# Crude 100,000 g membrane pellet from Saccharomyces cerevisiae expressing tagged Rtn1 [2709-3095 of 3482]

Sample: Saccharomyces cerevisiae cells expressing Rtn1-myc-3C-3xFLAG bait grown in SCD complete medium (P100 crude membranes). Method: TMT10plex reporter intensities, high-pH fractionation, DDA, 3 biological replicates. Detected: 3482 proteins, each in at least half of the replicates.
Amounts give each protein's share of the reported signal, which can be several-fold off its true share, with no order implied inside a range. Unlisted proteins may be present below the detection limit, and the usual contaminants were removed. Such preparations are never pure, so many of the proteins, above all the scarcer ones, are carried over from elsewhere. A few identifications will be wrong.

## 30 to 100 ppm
ADA2 SAGA complex subunit ADA2 — annotated in: nucleus
AEP2 ATPase expression protein 2, mitochondrial — annotated in: mitochondrion
AGC1 Mitochondrial aspartate-glutamate transporter AGC1 — annotated in: mitochondrion
AIM23 Altered inheritance of mitochondria protein 23, mitochondrial — annotated in: mitochondrion
AIM39 Altered inheritance of mitochondria protein 39, mitochondrial — annotated in: mitochondrion
AIR1 Protein AIR1 — annotated in: cytoplasm and nucleus
AKR2 Probable palmitoyltransferase AKR2 — annotated in: membrane
ALG13 UDP-N-acetylglucosamine transferase subunit ALG13 — annotated in: endoplasmic reticulum
ALT1 Alanine aminotransferase, mitochondrial — annotated in: mitochondrion
AME1 Inner kinetochore subunit AME1 — annotated in: nucleus and chromosome
ANT1 Peroxisomal adenine nucleotide transporter 1 — annotated in: peroxisome
ANY1 Scramblase ANY1 — annotated in: Golgi and late endosome membrane
APC11 Anaphase-promoting complex subunit 11
APN1 Apurinic-apyrimidinic endonuclease 1 — annotated in: nucleus
APS2 AP-2 complex subunit sigma — annotated in: cell membrane and membrane
AQR1 Probable transporter AQR1 — annotated in: membrane
ASI2 Protein ASI2 — annotated in: nucleus
ASI3 Probable ERAD-associated E3 ubiquitin-protein ligase ASI1 — annotated in: nucleus
ASK1 DASH complex subunit ASK1 — annotated in: nucleus and cytoplasm
ATG20 Autophagy-related protein 20 — annotated in: endosome membrane and preautophagosomal structure membrane
ATG9 Autophagy-related protein 9 — annotated in: preautophagosomal structure membrane and cytoplasmic vesicle membrane
ATH1 Periplasmic acid trehalase ATH1 — annotated in: membrane and vacuole
ATP23 Mitochondrial inner membrane protease ATP23 — annotated in: mitochondrion
ATX2 Metal homeostasis factor ATX2 — annotated in: Golgi
BCH1 Protein BCH1 — annotated in: Golgi
BER1 SRR1-like protein BER1 — annotated in: cytoplasm and cytoskeleton
BUD14 Bud site selection protein 14
CAF20 Cap-associated protein CAF20 — annotated in: cytoplasm
CBF2 Centromere DNA-binding protein complex CBF3 subunit A — annotated in: nucleus and chromosome
CDC15 Cell division control protein 15 — annotated in: cytoplasm and cytoskeleton
CDC21 Thymidylate synthase — annotated in: nucleus
CDC27 Anaphase-promoting complex subunit CDC27 — annotated in: cytoplasm and nucleus
CDC31 Cell division control protein 31 — annotated in: nucleus and cytoplasm
CLB2 G2/mitotic-specific cyclin-2
CLP1 mRNA cleavage and polyadenylation factor CLP1 — annotated in: nucleus
COG4 Conserved oligomeric Golgi complex subunit 4 — annotated in: Golgi
COX12 Cytochrome c oxidase subunit 12, mitochondrial — annotated in: mitochondrion
CPR4 Peptidyl-prolyl cis-trans isomerase CPR4 — annotated in: membrane
CPR7 Peptidyl-prolyl cis-trans isomerase CYP7
CSA1 CDC5 pindle pole body anchor protein 1 — annotated in: nucleus and cytoplasm
CSF1 Protein CSF1 — annotated in: cell membrane and endoplasmic reticulum
CSN12 Cop9 signalosome complex subunit 12 — annotated in: cytoplasm and nucleus
CTI6 Histone deacetylase complex subunit CTI6 — annotated in: nucleus
CWC24 Pre-mRNA-splicing factor CWC24 — annotated in: nucleus
CYC2 Cytochrome c mitochondrial import factor CYC2 — annotated in: mitochondrion
DCC1 Sister chromatid cohesion protein DCC1
DMA2 E3 ubiquitin-protein ligase DMA2 — annotated in: cytoplasm
DSS4 Protein DSS4
ECM30 Protein ECM30 — annotated in: cytoplasm
ECM5 Protein ECM5 — annotated in: nucleus
ECM7 Protein ECM7 — annotated in: membrane
EOS1 N-glycosylation protein EOS1 — annotated in: endoplasmic reticulum
ERG24 Delta(14)-sterol reductase ERG24 — annotated in: membrane
ERV1 Mitochondrial FAD-linked sulfhydryl oxidase ERV1 — annotated in: mitochondrion
ESBP6 Uncharacterized transporter ESBP6 — annotated in: endoplasmic reticulum
EXG1 Glucan 1,3-beta-glucosidase I/II — annotated in: secreted and cell wall
FAD1 Flavin adenine dinucleotide synthase — annotated in: cytoplasm
FBP26 Fructose-2,6-bisphosphatase
FEX1 Fluoride export protein 1 — annotated in: cell membrane
FMN1 Riboflavin kinase — annotated in: microsome and mitochondrion
FMP32 Protein FMP32, mitochondrial — annotated in: mitochondrion and membrane
FPS1 Glycerol uptake/efflux facilitator protein — annotated in: membrane
FRK1 Fatty acyl-CoA synthetase and RNA processing-associated kinase 1 — annotated in: cytoplasm
FTH1 Iron transporter FTH1 — annotated in: vacuole
FZF1 Zinc finger protein FZF1 — annotated in: nucleus
GAB1 GPI transamidase component GAB1 — annotated in: endoplasmic reticulum
GCR2 Glycolytic genes transcriptional activator GCR2 — annotated in: nucleus
GCV1 Aminomethyltransferase, mitochondrial — annotated in: mitochondrion
GEP7 Genetic interactor of prohibitin 7, mitochondrial — annotated in: mitochondrion
GPC1 Glycerophosphocholine acyltransferase 1 — annotated in: membrane
GRX3 Monothiol glutaredoxin-3
GRX5 Monothiol glutaredoxin-5, mitochondrial — annotated in: mitochondrion
GSY1 Glycogen [starch] synthase isoform 1
GWT1 GPI-anchored wall transfer protein 1 — annotated in: endoplasmic reticulum
GYP6 GTPase-activating protein GYP6 — annotated in: cytoplasm
GZF3 Protein GZF3 — annotated in: nucleus
HAA1 Transcriptional activator HAA1 — annotated in: nucleus
HEM25 Mitochondrial glycine transporter — annotated in: mitochondrion
HER2 Glutamyl-tRNA(Gln) amidotransferase subunit A, mitochondrial — annotated in: mitochondrion
HMX1 Heme-binding protein HMX1 — annotated in: endoplasmic reticulum
HNM1 Choline transporter — annotated in: membrane
HNT1 Adenosine 5'-monophosphoramidase HNT1
HOB2 Protein YPR117W — annotated in: cell membrane and endoplasmic reticulum
HRQ1 ATP-dependent helicase HRQ1 — annotated in: nucleus
HSH49 Protein HSH49 — annotated in: nucleus
HST1 NAD-dependent protein deacetylase HST1 — annotated in: nucleus
HXT2 High-affinity glucose transporter HXT2 — annotated in: membrane
ICE2 Protein ICE2 — annotated in: endoplasmic reticulum
IGO1 mRNA stability protein IGO1
IMO32 Probable alcohol acetyltransferase — annotated in: mitochondrion
INM1 Inositol monophosphatase 1 — annotated in: cytoplasm and nucleus
IQG1 Ras GTPase-activating-like protein IQG1 — annotated in: bud neck
ITR2 Myo-inositol transporter 2 — annotated in: cell membrane
KAP104 Importin subunit beta-2 — annotated in: cytoplasm and nucleus
KAP114 Importin subunit beta-5 — annotated in: cytoplasm and nucleus
KAP122 Importin beta-like protein KAP122 — annotated in: nucleus
KCH1 Low affinity K(+) transporter 1 — annotated in: vacuole and cell membrane
KHA1 K(+)/H(+) antiporter 1 — annotated in: membrane
KIP1 Kinesin-like protein KIP1 — annotated in: cytoplasm and cytoskeleton
KTD1 Protein-toxin resistance protein KTD1 — annotated in: vacuole and Golgi
LAA2 Clathrin adapter accessory protein LAA2 — annotated in: cytoplasmic vesicle and clathrin-coated vesicle
LAG1 Ceramide synthase LAG1 — annotated in: endoplasmic reticulum
LDO45 Lipid droplet organization protein LDO45 — annotated in: endoplasmic reticulum and lipid droplet
LOS1 Exportin-T — annotated in: nucleus and cytoplasm
LPP1 Lipid phosphate phosphatase 1 — annotated in: Golgi
LSB5 LAS seventeen-binding protein 5 — annotated in: cytoplasm and cell cortex
LSM2 LSM complex subunit LSM2 — annotated in: nucleus and nucleolus
LST8 Target of rapamycin complex subunit LST8 — annotated in: cell membrane and vacuole
MAD2 Mitotic spindle checkpoint component MAD2 — annotated in: nucleus
MAK3 N-alpha-acetyltransferase 30 — annotated in: cytoplasm and nucleus
MCM10 Minichromosome maintenance protein 10 — annotated in: nucleus
MED2 Mediator of RNA polymerase II transcription subunit 2 — annotated in: nucleus
MED7 Mediator of RNA polymerase II transcription subunit 7 — annotated in: nucleus
MET30 F-box protein MET30 — annotated in: cytoplasm and nucleus
MFB1 Mitochondrial F-box protein MFB1 — annotated in: mitochondrion
MGR3 Mitochondrial inner membrane i-AAA protease supercomplex subunit MGR3 — annotated in: mitochondrion
MID2 Cell wall integrity sensor MID2 — annotated in: cell membrane
MIL1 Probable lipase MIL1 — annotated in: Golgi and early endosome membrane
MIM1 Mitochondrial import protein 1 — annotated in: mitochondrion
MMT1 Mitochondrial metal transporter 1 — annotated in: mitochondrion
MMT2 Mitochondrial metal transporter 2 — annotated in: mitochondrion
MON1 Vacuolar fusion protein MON1 — annotated in: endosome and multivesicular body membrane
MPH1 ATP-dependent DNA helicase MPH1 — annotated in: nucleus
MPM1 Mitochondrial peculiar membrane protein 1 — annotated in: mitochondrion
MRPL4 Large ribosomal subunit protein uL29m — annotated in: mitochondrion
MRPL51 Large ribosomal subunit protein mL43 — annotated in: mitochondrion
MRPS12 Small ribosomal subunit protein uS12m — annotated in: mitochondrion
MRS1 Mitochondrial RNA-splicing protein MRS1 — annotated in: mitochondrion
MSC2 Probable zinc transporter MSC2 — annotated in: endoplasmic reticulum and nucleus
MSC6 Meiotic sister-chromatid recombination protein 6, mitochondrial — annotated in: mitochondrion
MSE1 Glutamate--tRNA ligase, mitochondrial — annotated in: mitochondrion
MSN4 Zinc finger protein MSN4 — annotated in: cytoplasm and nucleus
MUM2 Protein MUM2 — annotated in: cytoplasm and nucleus
MXR1 Peptide methionine sulfoxide reductase
NAF1 H/ACA ribonucleoprotein complex non-core subunit NAF1 — annotated in: nucleus
NAR1 Cytosolic Fe-S cluster assembly factor NAR1 — annotated in: cytoplasm and nucleus
NCB2 Negative cofactor 2 complex subunit beta — annotated in: nucleus
NEM1 Nuclear envelope morphology protein 1 — annotated in: endoplasmic reticulum and nucleus
NMD5 Nonsense-mediated mRNA decay protein 5 — annotated in: nucleus and cytoplasm
NNR1 NAD(P)H-hydrate epimerase — annotated in: cytoplasm and mitochondrion
NPC2 Phosphatidylglycerol/phosphatidylinositol transfer protein — annotated in: vacuole
NRM1 Transcription factor NRM1 — annotated in: cytoplasm and nucleus
NSE3 Non-structural maintenance of chromosome element 3 — annotated in: nucleus and cytoplasm
NTH2 Probable trehalase
NUD1 Protein NUD1 — annotated in: cytoplasm and cytoskeleton
NUP120 Nucleoporin NUP120 — annotated in: nucleus and nuclear pore complex
OGG1 N-glycosylase/DNA lyase — annotated in: nucleus
PAD1 Flavin prenyltransferase PAD1, mitochondrial — annotated in: mitochondrion
PBA1 Proteasome chaperone 1 — annotated in: cytoplasm
PDC2 Protein PDC2
PEP7 Vacuolar segregation protein PEP7 — annotated in: vacuole
PEX17 Peroxisomal membrane protein PEX17 — annotated in: peroxisome
PEX5 Peroxisomal targeting signal receptor — annotated in: cytoplasm and cytosol
PFK26 6-phosphofructo-2-kinase 1
PHO2 Regulatory protein PHO2 — annotated in: nucleus
PHO86 Inorganic phosphate transporter PHO86 — annotated in: membrane
PHR1 Deoxyribodipyrimidine photo-lyase, mitochondrial — annotated in: nucleus and mitochondrion
PLB2 Lysophospholipase 2 — annotated in: secreted and cell wall
PLP2 Phosducin-like protein 2 — annotated in: cytoplasm
PMD1 Negative regulator of sporulation PMD1 — annotated in: cytoplasm
PMU1 Probable phosphoglycerate mutase PMU1 — annotated in: cytoplasm and nucleus
POF1 Nicotinamide mononucleotide adenylyltransferase — annotated in: cytoplasm and nucleus
POP4 RNases MRP/P 32.9 kDa subunit — annotated in: nucleus
POP6 Ribonucleases P/MRP protein subunit POP6 — annotated in: nucleus
PPA2 Inorganic pyrophosphatase, mitochondrial — annotated in: mitochondrion
PPZ2 Serine/threonine-protein phosphatase PP-Z2
PRP16 Pre-mRNA-splicing factor ATP-dependent RNA helicase PRP16 — annotated in: nucleus
PRP45 Pre-mRNA-processing protein 45 — annotated in: nucleus
PSY2 Serine/threonine-protein phosphatase 4 regulatory subunit 3 — annotated in: nucleus
PTK1 Serine/threonine-protein kinase PTK1/STK1
PTP1 Tyrosine-protein phosphatase 1 — annotated in: cytoplasm
PTP3 Tyrosine-protein phosphatase 3 — annotated in: cytoplasm
PUS4 tRNA pseudouridine synthase 4 — annotated in: nucleus and mitochondrion
PYK2 Pyruvate kinase 2
QDR2 Quinidine resistance protein 2 — annotated in: cell membrane
RAX2 Bud site selection protein RAX2 — annotated in: cell membrane and bud neck
RCO1 Transcriptional regulatory protein RCO1 — annotated in: nucleus
REE1 Regulation of enolase protein 1 — annotated in: cytoplasm
REX3 RNA exonuclease 3 — annotated in: cytoplasm and nucleus
RFA3 Replication factor A protein 3 — annotated in: nucleus
RGL1 RHO1 GEF localizing protein 1
RKM1 Ribosomal lysine N-methyltransferase 1 — annotated in: cytoplasm and nucleus
RMT2 Protein arginine N-methyltransferase 2 — annotated in: cytoplasm and nucleus
RNA15 mRNA 3'-end-processing protein RNA15 — annotated in: nucleus
RPB9 DNA-directed RNA polymerase II subunit RPB9 — annotated in: nucleus and nucleolus
RPC17 DNA-directed RNA polymerase III subunit RPC9 — annotated in: nucleus
RPI1 Negative RAS protein regulator protein — annotated in: nucleus
RPL22A Large ribosomal subunit protein eL22A — annotated in: cytoplasm
RPM2 Ribonuclease P protein component, mitochondrial — annotated in: mitochondrion
RPP1 Ribonuclease P/MRP protein subunit RPP1 — annotated in: nucleus
RRP46 Exosome complex component RRP46 — annotated in: cytoplasm and nucleus
RXT3 Transcriptional regulatory protein RXT3 — annotated in: nucleus
SAP185 SIT4-associating protein SAP185
SAP30 Transcriptional regulatory protein SAP30 — annotated in: nucleus
SAS3 Histone acetyltransferase SAS3 — annotated in: nucleus
SCO1 Protein SCO1, mitochondrial — annotated in: mitochondrion
SDH4 Succinate dehydrogenase [ubiquinone] cytochrome b small subunit, mitochondrial — annotated in: mitochondrion
SDS3 Transcriptional regulatory protein SDS3 — annotated in: nucleus
SER3 D-3-phosphoglycerate dehydrogenase 1
SER33 D-3-phosphoglycerate dehydrogenase 2
SIF2 SIR4-interacting protein SIF2 — annotated in: nucleus
SIM1 Probable secreted beta-glucosidase SIM1 — annotated in: secreted and cell wall
SIP1 SNF1 protein kinase subunit beta-1 — annotated in: cytoplasm and vacuole
SIT4 Serine/threonine-protein phosphatase PP1-1 — annotated in: cytoplasm
SKI7 Superkiller protein 7 — annotated in: cytoplasm
SKP2 F-box protein SKP2 — annotated in: cytoplasm
SLP1 Uncharacterized protein SLP1 — annotated in: endoplasmic reticulum
SLT2 Mitogen-activated protein kinase SLT2/MPK1
SMD2 Small nuclear ribonucleoprotein Sm D2 — annotated in: nucleus and cytoplasm
SMX3 Small nuclear ribonucleoprotein F — annotated in: nucleus and cytoplasm
SNF4 5'-AMP-activated protein kinase subunit gamma — annotated in: nucleus and cytoplasm
SNF6 Transcription regulatory protein SNF6 — annotated in: nucleus
SNP1 U1 small nuclear ribonucleoprotein 70 kDa homolog — annotated in: nucleus
SOL2 6-phosphogluconolactonase-like protein 2 — annotated in: cytoplasm
SPC19 DASH complex subunit SPC19 — annotated in: nucleus and cytoplasm
SPC29 Spindle pole component 29 — annotated in: nucleus and cytoplasm
SPC34 DASH complex subunit SPC34 — annotated in: nucleus and cytoplasm
SPE1 Ornithine decarboxylase — annotated in: cytoplasm
SPP381 Pre-mRNA-splicing factor SPP381 — annotated in: nucleus
SRB2 Mediator of RNA polymerase II transcription subunit 20 — annotated in: nucleus
SRL2 Protein SRL2 — annotated in: cytoplasm and nucleus
SSN2 Mediator of RNA polymerase II transcription subunit 13 — annotated in: nucleus
STB3 Protein STB3 — annotated in: cytoplasm
STB6 Protein STB6
STE50 Protein STE50
STP22 Suppressor protein STP22 of temperature-sensitive alpha-factor receptor and arginine permease — annotated in: cytoplasm and endosome
SUA5 Threonylcarbamoyl-AMP synthase — annotated in: cytoplasm and nucleus
SUL2 Sulfate permease 2 — annotated in: membrane
SWD1 COMPASS component SWD1 — annotated in: nucleus and chromosome
SWR1 Helicase SWR1 — annotated in: nucleus
SXM1 Importin beta SMX1 — annotated in: cytoplasm and nucleus
SYO1 Synchronized import protein 1 — annotated in: cytoplasm and nucleus
TAF11 Transcription initiation factor TFIID subunit 11 — annotated in: nucleus
TAT2 Tryptophan permease — annotated in: membrane
TAZ1 Tafazzin — annotated in: mitochondrion
TDA2 Topoisomerase I damage affected protein 2 — annotated in: cytoplasm and cell projection
TDA5 Uncharacterized oxidoreductase TDA5 — annotated in: mitochondrion
TFB3 RNA polymerase II transcription factor B subunit 3 — annotated in: nucleus
TFC8 Transcription factor tau 60 kDa subunit — annotated in: nucleus
THP1 Nuclear mRNA export protein THP1 — annotated in: nucleus
THP3 Protein THP3 — annotated in: nucleus
TOA1 Transcription initiation factor IIA large subunit — annotated in: cytoplasm and nucleus
TOD6 Transcriptional regulatory protein TOD6 — annotated in: cytoplasm and nucleus
TPK3 cAMP-dependent protein kinase type 3
TUB4 Tubulin gamma chain — annotated in: cytoplasm and cytoskeleton
TVP18 Golgi apparatus membrane protein TVP18 — annotated in: Golgi
TYW3 tRNA wybutosine-synthesizing protein 3
UBC13 Ubiquitin-conjugating enzyme E2 13
URC2 Uracil catabolism protein 2 — annotated in: cytoplasm and nucleus
VFA1 VPS4-associated protein 1 — annotated in: cytoplasm and endosome
VMA9 V-type proton ATPase subunit e — annotated in: vacuole
VPS20 Vacuolar protein sorting-associated protein 20 — annotated in: endosome membrane and vacuole
VPS33 Vacuolar protein sorting-associated protein 33 — annotated in: vacuole
VPS38 Vacuolar protein sorting-associated protein 38 — annotated in: Golgi and endosome membrane
VPS70 Vacuolar protein sorting-associated protein 70 — annotated in: membrane
VPS9 Vacuolar protein sorting-associated protein 9 — annotated in: cytoplasm
XKS1 Xylulose kinase — annotated in: cytoplasm
XPT1 Xanthine phosphoribosyltransferase 1 — annotated in: cytoplasm
XRS2 DNA repair protein XRS2 — annotated in: nucleus and chromosome
YAT2 Carnitine O-acetyltransferase YAT2 — annotated in: cytoplasm
YBR197C Uncharacterized protein YBR197C
YCH1 CDC25-like phosphatase YCH1 — annotated in: cytoplasm and nucleus
YCR061W Uncharacterized membrane protein YCR061W — annotated in: membrane
YCS4 Condensin complex subunit 1 — annotated in: nucleus and chromosome
YDR262W FAS1 domain-containing protein YDR262W — annotated in: vacuole
YDR415C Probable aminopeptidase YDR415C
YFH7 ATP-dependent kinase YFH7
YGR117C Uncharacterized protein YGR117C
YGR122W Uncharacterized protein YGR122W
YHL008C Uncharacterized transporter YHL008C — annotated in: membrane
YHL017W Uncharacterized membrane protein YHL071W — annotated in: Golgi
YIL067C Uncharacterized protein YIL067C — annotated in: vacuole
YJL049W Uncharacterized protein YJL049W
YJR011C Uncharacterized protein YJR011C
YJR015W Uncharacterized endoplasmic reticulum membrane protein YJR015W — annotated in: endoplasmic reticulum
YKL069W Free methionine-R-sulfoxide reductase — annotated in: cytoplasm and nucleus
YLR108C BTB/POZ domain-containing protein YLR108C — annotated in: nucleus
YLR407W Uncharacterized protein YLR407W — annotated in: cytoplasm and cell cortex
YMR130W Uncharacterized protein YMR130W
YMR155W Uncharacterized membrane protein YMR155W — annotated in: membrane
YNG2 Chromatin modification-related protein YNG2 — annotated in: nucleus
YNL050C Uncharacterized protein YNL050C
YNL095C Uncharacterized transporter YNL095C — annotated in: membrane
YNL194C Uncharacterized plasma membrane protein YNL194C — annotated in: cell membrane
YNR034W-A Uncharacterized protein YNR034W-A — annotated in: cytoplasm
YOL107W Transmembrane protein 115 homolog — annotated in: Golgi
YOR020W-A Uncharacterized protein YOR020W-A — annotated in: mitochondrion
YOR097C Uncharacterized protein YOR097C — annotated in: membrane
YPQ2 Vacuolar arginine/histidine antiporter YPQ2 — annotated in: vacuole
YPR003C Putative sulfate transporter YPR003C — annotated in: endoplasmic reticulum
YPR084W Uncharacterized protein YPR084W
YSH1 Endoribonuclease YSH1 — annotated in: nucleus
YTH1 mRNA 3'-end-processing protein YTH1 — annotated in: nucleus
ZNG1 Zinc-regulated GTPase metalloprotein activator 1

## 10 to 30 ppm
ACE2 Metallothionein expression activator — annotated in: nucleus
ADI1 Acireductone dioxygenase — annotated in: cytoplasm and nucleus
AFT1 Iron-regulated transcriptional activator AFT1 — annotated in: nucleus
ARC19 Actin-related protein 2/3 complex subunit 4 — annotated in: cytoplasm and cytoskeleton
ATG15 Putative lipase ATG15 — annotated in: endosome and multivesicular body membrane
BCS1 Mitochondrial chaperone BCS1 — annotated in: mitochondrion
BDH2 Probable diacetyl reductase [(R)-acetoin forming] 2 — annotated in: cytoplasm and nucleus
BEM4 GTPase-GDP dissociation stimulator BEM4 — annotated in: nucleus and cytoplasm
BMT2 25S rRNA (adenine(2142)-N(1))-methyltransferase — annotated in: nucleus and nucleolus
BUD7 Bud site selection protein 7 — annotated in: Golgi
CDC40 Pre-mRNA-processing factor 17 — annotated in: nucleus
CEF1 Pre-mRNA-splicing factor CEF1 — annotated in: cytoplasm and nucleus
CRT10 Protein CRT10
DEP1 Transcriptional regulatory protein DEP1 — annotated in: cytoplasm and nucleus
DOA4 Ubiquitin carboxyl-terminal hydrolase 4 — annotated in: cytoplasm and late endosome membrane
DSD1 D-serine dehydratase
ELC1 Elongin-C — annotated in: cytoplasm and nucleus
ERD1 Protein ERD1 — annotated in: endoplasmic reticulum
ESA1 Histone acetyltransferase ESA1
ESL1 EST/SMG-like protein 1
FCY2 Purine-cytosine permease FCY2 — annotated in: membrane
FMP45 SUR7 family protein FMP45 — annotated in: cell membrane
FSH3 Family of serine hydrolases 3
FYV8 Protein FYV8
GAA1 GPI transamidase component GAA1 — annotated in: endoplasmic reticulum
GDB1 Glycogen debranching enzyme — annotated in: mitochondrion and cytoplasm
HEM4 Uroporphyrinogen-III synthase
HRT3 F-box protein HRT3
HXT5 Probable glucose transporter HXT5 — annotated in: membrane
KRE28 Outer kinetochore KNL1 complex subunit KRE28 — annotated in: nucleus and chromosome
LEU3 Regulatory protein LEU3 — annotated in: nucleus
LPL1 Lipid droplet phospholipase 1 — annotated in: lipid droplet and membrane
LRE1 Laminarase-resistance protein LRE1
LSM7 LSM complex subunit LSM7 — annotated in: nucleus and nucleolus
LYS14 Lysine biosynthesis regulatory protein LYS14 — annotated in: nucleus
MSI1 Histone-binding protein MSI1 — annotated in: cytoplasm and nucleus
MTF2 Mitochondrial translation factor 2 — annotated in: mitochondrion
MTG1 Mitochondrial GTPase 1 — annotated in: mitochondrion
MTR3 Exosome complex component MTR3 — annotated in: cytoplasm and nucleus
NBP35 Cytosolic Fe-S cluster assembly factor NBP35 — annotated in: cytoplasm and nucleus
NCS6 Cytoplasmic tRNA 2-thiolation protein 1 — annotated in: cytoplasm and mitochondrion
NFI1 E3 SUMO-protein ligase SIZ2 — annotated in: nucleus
NUT2 Mediator of RNA polymerase II transcription subunit 10 — annotated in: nucleus
ORM2 Protein ORM2 — annotated in: endoplasmic reticulum
ORT1 Mitochondrial ornithine transporter 1 — annotated in: mitochondrion
PCP1 Rhomboid protein 1, mitochondrial — annotated in: mitochondrion
PIG2 GSY2-interacting protein PIG2
PML39 Pre-mRNA leakage protein 39 — annotated in: nucleus
POA1 ADP-ribose 1''-phosphate phosphatase
POR2 Non-selective voltage-gated ion channel 2 — annotated in: mitochondrion
PPX1 Polyphosphatase
PPZ1 Serine/threonine-protein phosphatase PP-Z1
PRP40 Pre-mRNA-processing protein PRP40 — annotated in: nucleus
PRR1 Serine/threonine-protein kinase PRR1 — annotated in: cytoplasm
PRX1 Peroxiredoxin PRX1, mitochondrial — annotated in: mitochondrion
PST1 Cell wall mannoprotein PST1 — annotated in: cell membrane and secreted
QCR6 Cytochrome b-c1 complex subunit 6, mitochondrial — annotated in: mitochondrion
RAD33 DNA repair protein RAD33 — annotated in: nucleus
RIB2 Bifunctional protein RIB2 — annotated in: cytoplasm
RIM8 pH-response regulator protein palF/RIM8
ROX1 Repressor ROX1 — annotated in: nucleus
ROY1 Non-SCF-type F-box protein ROY1 — annotated in: cytoplasm and nucleus
RPC25 DNA-directed RNA polymerase III subunit RPC8 — annotated in: nucleus
RPC31 DNA-directed RNA polymerase III subunit RPC7 — annotated in: nucleus
RSF2 Respiration factor 2 — annotated in: nucleus
RSM19 Small ribosomal subunit protein uS19m — annotated in: mitochondrion
RTC4 Restriction of telomere capping protein 4 — annotated in: cytoplasm and nucleus
RTT101 Cullin-8 — annotated in: cytoplasm and nucleus
RTT109 Histone acetyltransferase RTT109 — annotated in: nucleus
SKN7 Transcription factor SKN7 — annotated in: nucleus
SMB1 Small nuclear ribonucleoprotein-associated protein B — annotated in: nucleus and cytoplasm
SPP382 Pre-mRNA-splicing factor SPP382 — annotated in: cytoplasm and nucleus
SRB8 Mediator of RNA polymerase II transcription subunit 12 — annotated in: nucleus
SSK1 Osmolarity two-component system protein SSK1 — annotated in: cytoplasm
STE14 Protein-S-isoprenylcysteine O-methyltransferase — annotated in: endoplasmic reticulum
SYC1 Protein SYC1 — annotated in: nucleus
TAM41 Phosphatidate cytidylyltransferase, mitochondrial — annotated in: mitochondrion
TAX4 Protein TAX4
TCM62 Mitochondrial chaperone TCM62 — annotated in: mitochondrion
THG1 tRNA(His) guanylyltransferase
TIM23 Mitochondrial import inner membrane translocase subunit TIM23 — annotated in: mitochondrion
TY1B-MR1 Transposon Ty1-MR1 Gag-Pol polyprotein — annotated in: cytoplasm and nucleus
UBP12 Ubiquitin carboxyl-terminal hydrolase 12
UBP7 Ubiquitin carboxyl-terminal hydrolase 7 — annotated in: cytoplasm
UBP8 Ubiquitin carboxyl-terminal hydrolase 8 — annotated in: nucleus
VPS75 Vacuolar protein sorting-associated protein 75 — annotated in: nucleus
YDR381C-A Uncharacterized mitochondrial outer membrane protein YDR381C-A — annotated in: mitochondrion
YDR444W Putative lipase YDR444W — annotated in: cytoplasm
YDR514C Uncharacterized protein YDR514C — annotated in: nucleus and mitochondrion
YGR250C Uncharacterized RNA-binding protein YGR250C
YPR071W Uncharacterized membrane protein YPR071W — annotated in: endoplasmic reticulum
YPR098C Uncharacterized mitochondrial outer membrane protein YPR098C — annotated in: mitochondrion
ZDS2 Protein ZDS2